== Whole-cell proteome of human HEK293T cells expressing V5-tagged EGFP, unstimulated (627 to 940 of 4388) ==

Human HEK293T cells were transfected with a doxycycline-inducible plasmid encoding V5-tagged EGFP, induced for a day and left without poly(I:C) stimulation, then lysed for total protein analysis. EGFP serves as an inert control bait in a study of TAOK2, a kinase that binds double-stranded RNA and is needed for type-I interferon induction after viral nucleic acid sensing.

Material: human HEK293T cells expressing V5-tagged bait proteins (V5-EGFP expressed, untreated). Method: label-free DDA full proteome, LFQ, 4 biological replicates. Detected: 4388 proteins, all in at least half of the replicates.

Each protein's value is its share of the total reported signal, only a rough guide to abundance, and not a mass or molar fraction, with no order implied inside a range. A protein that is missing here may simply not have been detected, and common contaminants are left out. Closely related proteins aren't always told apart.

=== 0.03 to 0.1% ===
gene	protein name
NOC3L	Nucleolar complex protein 3 homolog

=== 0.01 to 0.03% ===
gene	protein name
AASDHPPT	L-aminoadipate-semialdehyde dehydrogenase-phosphopantetheinyl transferase
ABCD3	ATP-binding cassette sub-family D member 3
ABCF1	ATP-binding cassette sub-family F member 1
ACSL3	Fatty acid CoA ligase Acsl3
ACTL6A	Actin-like protein 6A
ACTN1	Alpha-actinin-1
ACTR1A	Alpha-centractin
ACTR2	Actin-related protein 2
ACTR3	Actin-related protein 3
AGPS	Alkyldihydroxyacetonephosphate synthase, peroxisomal
AIMP1	Aminoacyl tRNA synthase complex-interacting multifunctional protein 1
ALDH1B1	Aldehyde dehydrogenase X, mitochondrial
ALDH2	Aldehyde dehydrogenase, mitochondrial
ALDH7A1	Alpha-aminoadipic semialdehyde dehydrogenase
ALDH9A1	4-trimethylaminobutyraldehyde dehydrogenase
ANP32B	Acidic leucine-rich nuclear phosphoprotein 32 family member B
AP1B1	AP-1 complex subunit beta-1
AP3D1	AP-3 complex subunit delta-1
APMAP	Adipocyte plasma membrane-associated protein
APRT	Adenine phosphoribosyltransferase
ARPC2	Actin-related protein 2/3 complex subunit 2
ATP5F1D	ATP synthase F(1) complex subunit delta, mitochondrial
ATP5MG	ATP synthase F(0) complex subunit g, mitochondrial
ATP6V1A	V-type proton ATPase catalytic subunit A
ATXN2L	Ataxin-2-like protein
BMS1	Ribosome biogenesis protein BMS1 homolog
BOP1	Ribosome biogenesis protein BOP1
BSG	Basigin
BTF3	Transcription factor BTF3
BUB3	Mitotic checkpoint protein BUB3
BYSL	Bystin
BZW1	eIF5-mimic protein 2
CALU	Calumenin
CAPZB	F-actin-capping protein subunit beta
CBR1	Carbonyl reductase [NADPH] 1
CBS	Cystathionine beta-synthase
CBX5	Chromobox protein homolog 5
CCAR1	Cell division cycle and apoptosis regulator protein 1
CCAR2	Cell cycle and apoptosis regulator protein 2
CCDC124	Coiled-coil domain-containing protein 124
CCDC47	PAT complex subunit CCDC47
CDK1	Cyclin-dependent kinase 1
CDV3	Protein CDV3 homolog
CKMT1A	Creatine kinase U-type, mitochondrial
CLIC1	Chloride intracellular channel protein 1
CNOT1	CCR4-NOT transcription complex subunit 1
COPG1	Coatomer subunit gamma-1
COPS4	COP9 signalosome complex subunit 4
COX5B	Cytochrome c oxidase subunit 5B, mitochondrial
CPNE3	Copine-3
CPOX	Oxygen-dependent coproporphyrinogen-III oxidase, mitochondrial
CPSF1	Cleavage and polyadenylation specificity factor subunit 1
CPSF6	Cleavage and polyadenylation specificity factor subunit 6
CSNK2B	Casein kinase II subunit beta
CSTF2	Cleavage stimulation factor subunit 2
CTNNA1	Catenin alpha-1
CTTN	Src substrate cortactin
CUL4B	Cullin-4B
CYP51A1	Lanosterol 14-alpha demethylase
DARS2	Aspartate--tRNA ligase, mitochondrial
DBN1	Drebrin
DCTN1	Dynactin subunit 1
DCTN2	Dynactin subunit 2
DDT/DDTL	D-dopachrome decarboxylase
DDX23	Probable ATP-dependent RNA helicase DDX23
DDX24	ATP-dependent RNA helicase DDX24
DDX42	ATP-dependent RNA helicase DDX42
DDX46	Probable ATP-dependent RNA helicase DDX46
DDX47	Probable ATP-dependent RNA helicase DDX47
DDX50	ATP-dependent RNA helicase DDX50
DDX56	Probable ATP-dependent RNA helicase DDX56
DLAT	Dihydrolipoyllysine-residue acetyltransferase component of pyruvate dehydrogenase complex, mitochondrial
DNAJC7	DnaJ homolog subfamily C member 7
DNAJC8	DnaJ homolog subfamily C member 8
DNM2	Dynamin-2
DNMT1	DNA (cytosine-5)-methyltransferase 1
DNTTIP2	Deoxynucleotidyltransferase terminal-interacting protein 2
DPY30	Protein dpy-30 homolog
DRG1	Developmentally-regulated GTP-binding protein 1
DUT	Deoxyuridine 5'-triphosphate nucleotidohydrolase, mitochondrial
DYNC1LI1	Cytoplasmic dynein 1 light intermediate chain 1
DYNLL1	Dynein light chain 1, cytoplasmic
EBNA1BP2	Probable rRNA-processing protein EBP2
ECI1	Enoyl-CoA delta isomerase 1, mitochondrial
EDC4	Enhancer of mRNA-decapping protein 4
EIF3H	Eukaryotic translation initiation factor 3 subunit H
EIF4B	Eukaryotic translation initiation factor 4B
EIF4G2	Eukaryotic translation initiation factor 4 gamma 2
EIF5	Eukaryotic translation initiation factor 5
EIF6	Eukaryotic translation initiation factor 6
ELAC2	Zinc phosphodiesterase ELAC protein 2
EMC1	ER membrane protein complex subunit 1
EMD	Emerin
ENSA	Alpha-endosulfine
EPB41	Protein 4.1
EPB41L2	Band 4.1-like protein 2
EPHX1	Epoxide hydrolase 1
ERLIN2	Erlin-2
ERP29	Endoplasmic reticulum resident protein 29
ESYT1	Extended synaptotagmin-1
ETF1	Eukaryotic peptide chain release factor subunit 1
EWSR1	RNA-binding protein EWS
EXOSC10	Exosome complex component 10
FANCI	Fanconi anemia group I protein
FARSA	Phenylalanine--tRNA ligase alpha subunit
FAU	Ubiquitin-like FUBI-ribosomal protein eS30 fusion protein
FKBP1A	Peptidyl-prolyl cis-trans isomerase FKBP1A
FKBP3	Peptidyl-prolyl cis-trans isomerase FKBP3
G6PD	Glucose-6-phosphate 1-dehydrogenase
GATD3	Glutamine amidotransferase-like class 1 domain-containing protein 3, mitochondrial
GFM1	Elongation factor G, mitochondrial
GLOD4	Glyoxalase domain-containing protein 4
GLRX3	Glutaredoxin-3
GNB2	Guanine nucleotide-binding protein G(I)/G(S)/G(T) subunit beta-2
GOT1	Aspartate aminotransferase, cytoplasmic
GRSF1	G-rich sequence factor 1
H1-0	Histone H1.0
H1-10	Histone H1.10
HARS1	Histidine--tRNA ligase, cytoplasmic
HDGF	Hepatoma-derived growth factor
HDHD5	Haloacid dehalogenase-like hydrolase domain-containing 5
HK1	Hexokinase-1
HMGB3	High mobility group protein B3
HMGN2	Non-histone chromosomal protein HMG-17
HSD17B12	Very-long-chain 3-oxoacyl-CoA reductase
HSPA4L	Heat shock 70 kDa protein 4L
IDH2	Isocitrate dehydrogenase [NADP], mitochondrial
IDH3B	Isocitrate dehydrogenase [NAD] subunit beta, mitochondrial
IK	Protein Red
IPO9	Importin-9
JPT1	Jupiter microtubule associated homolog 1
KCTD12	BTB/POZ domain-containing protein KCTD12
LAMP2	Lysosome-associated membrane glycoprotein 2
LARP1	La-related protein 1
LAS1L	Ribosomal biogenesis protein LAS1L
LONP1	Lon protease homolog, mitochondrial
LRRC47	Leucine-rich repeat-containing protein 47
LUC7L3	Luc7-like protein 3
MACROH2A2	Core histone macro-H2A.2
MARCKSL1	MARCKS-related protein
MRPL12	Large ribosomal subunit protein bL12m
MRPS25	Small ribosomal subunit protein mS25
MRTO4	mRNA turnover protein 4 homolog
MSH2	DNA mismatch repair protein Msh2
MSH6	DNA mismatch repair protein Msh6
MT-CO2	Cytochrome c oxidase subunit 2
MTCH2	Mitochondrial carrier homolog 2
MTDH	Protein LYRIC
MTHFD1L	Monofunctional C1-tetrahydrofolate synthase, mitochondrial
MTHFD2	Bifunctional methylenetetrahydrofolate dehydrogenase/cyclohydrolase, mitochondrial
MYL12B	Myosin regulatory light chain 12B
NAA10	N-alpha-acetyltransferase 10
NAMPT	Nicotinamide phosphoribosyltransferase
NAP1L4	Nucleosome assembly protein 1-like 4
NCAPD2	Condensin complex subunit 1
NDUFA8	NADH dehydrogenase [ubiquinone] 1 alpha subcomplex subunit 8
NDUFS1	NADH-ubiquinone oxidoreductase 75 kDa subunit, mitochondrial
NDUFS2	NADH dehydrogenase [ubiquinone] iron-sulfur protein 2, mitochondrial
NDUFS3	NADH dehydrogenase [ubiquinone] iron-sulfur protein 3, mitochondrial
NEFM	Neurofilament medium polypeptide
NIFK	MKI67 FHA domain-interacting nucleolar phosphoprotein
NNT	NAD(P) transhydrogenase, mitochondrial
NOC4L	Nucleolar complex protein 4 homolog
NOL11	Nucleolar protein 11
NOMO2/NOMO3	BOS complex subunit NOMO2
NOP14	Nucleolar protein 14
NSDHL	Sterol-4-alpha-carboxylate 3-dehydrogenase, decarboxylating
NUDT5	ADP-sugar pyrophosphatase
NUP107	Nuclear pore complex protein Nup107
NUP133	Nuclear pore complex protein Nup133
NUP160	Nuclear pore complex protein Nup160
NUP214	Nuclear pore complex protein Nup214
NUP50	Nuclear pore complex protein Nup50
NUP98	Nuclear pore complex protein Nup98-Nup96
OTUB1	Ubiquitin thioesterase OTUB1
PABPN1/BCL2L2	Polyadenylate-binding protein 2
PCMT1	Protein-L-isoaspartate(D-aspartate) O-methyltransferase
PCNP	PEST proteolytic signal-containing nuclear protein
PDS5B	Sister chromatid cohesion protein PDS5 homolog B
PELP1	Proline-, glutamic acid- and leucine-rich protein 1
PEPD	Xaa-Pro dipeptidase
PGM1	Phosphoglucomutase-1
PITPNB	Phosphatidylinositol transfer protein beta isoform
PLEC	Plectin
PLRG1	Pleiotropic regulator 1
PNP	Purine nucleoside phosphorylase
PNPT1	Polyribonucleotide nucleotidyltransferase 1, mitochondrial
POLR2B	DNA-directed RNA polymerase II subunit RPB2
PPA2	Inorganic pyrophosphatase 2, mitochondrial
PPAN	Suppressor of SWI4 1 homolog
PPM1G	Protein phosphatase 1G
PRDX5	Peroxiredoxin-5, mitochondrial
PRKAR2A	cAMP-dependent protein kinase type II-alpha regulatory subunit
PRMT5	Protein arginine N-methyltransferase 5
PRPF40A	Pre-mRNA-processing factor 40 homolog A
PRRC2C	Protein PRRC2C
PSAP	Prosaposin
PSMA2	Proteasome subunit alpha type-2
PSMA4	Proteasome subunit alpha type-4
PSMB2	Proteasome subunit beta type-2
PSMB7	Proteasome subunit beta type-7
PSMC1	26S proteasome regulatory subunit 4
PSMC3	26S proteasome regulatory subunit 6A
PSMC6	26S proteasome regulatory subunit 10B
PSMD12	26S proteasome non-ATPase regulatory subunit 12
PSMD14	26S proteasome non-ATPase regulatory subunit 14
PSMD7	26S proteasome non-ATPase regulatory subunit 7
PSMD8	26S proteasome non-ATPase regulatory subunit 8
PSPC1	Paraspeckle component 1
PTGES3	Prostaglandin E synthase 3
PUM3	Pumilio homolog 3
PWP2	Periodic tryptophan protein 2 homolog
PYCR1	Pyrroline-5-carboxylate reductase 1, mitochondrial
RAB10	Ras-related protein Rab-10
RAB2A	Ras-related protein Rab-2A
RAB5C	Ras-related protein Rab-5C
RAD23B	UV excision repair protein RAD23 homolog B
RAD50	DNA repair protein RAD50
RBM15	RNA-binding protein 15
RBM28	RNA-binding protein 28
RCC2	Protein RCC2
RCN1	Reticulocalbin-1
RIF1	Telomere-associated protein RIF1
RNPEP	Aminopeptidase B
RNPS1	RNA-binding protein with serine-rich domain 1
RPF2	Ribosome production factor 2 homolog
RPL7L1	Ribosomal protein uL30-like
RPS29	Small ribosomal subunit protein uS14
RRBP1	Ribosome-binding protein 1
RRM1	Ribonucleoside-diphosphate reductase large subunit
RRS1	Ribosome biogenesis regulatory protein homolog
RTRAF	RNA transcription, translation and transport factor protein
SAE1	SUMO-activating enzyme subunit 1
SART1	U4/U6.U5 tri-snRNP-associated protein 1
SCP2	Sterol carrier protein 2
SDHB	Succinate dehydrogenase [ubiquinone] iron-sulfur subunit, mitochondrial
SEC61A1	Protein transport protein Sec61 subunit alpha isoform 1
SEC61B	Protein transport protein Sec61 subunit beta
SEC63	Translocation protein SEC63 homolog
SEPTIN11	Septin-11
SEPTIN2	Septin-2
SEPTIN7	Septin-7
SF3A2	Splicing factor 3A subunit 2
SF3A3	Splicing factor 3A subunit 3
SLC16A1	Monocarboxylate transporter 1
SLC25A6	ADP/ATP translocase 3
SLIRP	SRA stem-loop-interacting RNA-binding protein, mitochondrial
SMARCA4	SWI/SNF-related matrix-associated actin-dependent regulator of chromatin subfamily A member 4
SNRPB2	U2 small nuclear ribonucleoprotein B''
SNW1	SNW domain-containing protein 1
SNX2	Sorting nexin-2
SOD2	Superoxide dismutase [Mn], mitochondrial
SPEN	Msx2-interacting protein
SRM	Spermidine synthase
SRP14	Signal recognition particle 14 kDa protein
SRP68	Signal recognition particle subunit SRP68
SRP72	Signal recognition particle subunit SRP72
SRPRB	Signal recognition particle receptor subunit beta
SRSF6	Serine/arginine-rich splicing factor 6
SSR4	Translocon-associated protein subunit delta
STT3A	Dolichyl-diphosphooligosaccharide--protein glycosyltransferase subunit STT3A
SUB1	Activated RNA polymerase II transcriptional coactivator p15
SUGT1	Protein SGT1 homolog
SUMO1	Small ubiquitin-related modifier 1
SUPT6H	Transcription elongation factor SPT6
SYMPK	Symplekin
TCERG1	Transcription elongation regulator 1
TEX10	Testis-expressed protein 10
THOC2	THO complex subunit 2
TIMM13	Mitochondrial import inner membrane translocase subunit Tim13
TIMM44	Mitochondrial import inner membrane translocase subunit TIM44
TMED10	Transmembrane emp24 domain-containing protein 10
TMEM33	Transmembrane protein 33
TMEM43	Transmembrane protein 43
TMX1	Thioredoxin-related transmembrane protein 1
TOMM22	Mitochondrial import receptor subunit TOM22 homolog
TOMM40	Mitochondrial import receptor subunit TOM40 homolog
TOMM70	Mitochondrial import receptor subunit TOM70
TRA2A	Transformer-2 protein homolog alpha
TRMT10C	tRNA methyltransferase 10 homolog C
TSN	Translin
TTLL12	Tubulin--tyrosine ligase-like protein 12
TXLNA	Alpha-taxilin
UBA2	SUMO-activating enzyme subunit 2
UBAP2L	Ubiquitin-associated protein 2-like
UBE2I	SUMO-conjugating enzyme UBC9
UBE2N	Ubiquitin-conjugating enzyme E2 N
UBE2V2	Ubiquitin-conjugating enzyme E2 variant 2
UCHL3	Ubiquitin carboxyl-terminal hydrolase isozyme L3
UQCRFS1/UQCRFS1P1	Cytochrome b-c1 complex subunit Rieske, mitochondrial
USO1	General vesicular transport factor p115
USP39	Ubiquitin carboxyl-terminal hydrolase 39
USP5	Ubiquitin carboxyl-terminal hydrolase 5
USP7	Ubiquitin carboxyl-terminal hydrolase 7
USP9X	Ubiquitin carboxyl-terminal hydrolase 9X
UTP14A	U3 small nucleolar RNA-associated protein 14 homolog A
UTP15	U3 small nucleolar RNA-associated protein 15 homolog
UTP4	U3 small nucleolar RNA-associated protein 4 homolog
VAPA	Vesicle-associated membrane protein-associated protein A
VAT1	Synaptic vesicle membrane protein VAT-1 homolog
VPS35	Vacuolar protein sorting-associated protein 35
WARS1	Tryptophan--tRNA ligase, cytoplasmic
WDR12	Ribosome biogenesis protein WDR12
WDR18	WD repeat-containing protein 18
WDR3	WD repeat-containing protein 3
WDR43	WD repeat-containing protein 43
XPO5	Exportin-5
YBX3	Y-box-binding protein 3
YTHDF2	YTH domain-containing family protein 2
YWHAH	14-3-3 protein eta
ZC3H14	Zinc finger CCCH domain-containing protein 14
ZFR	Zinc finger RNA-binding protein
ZMPSTE24	CAAX prenyl protease 1 homolog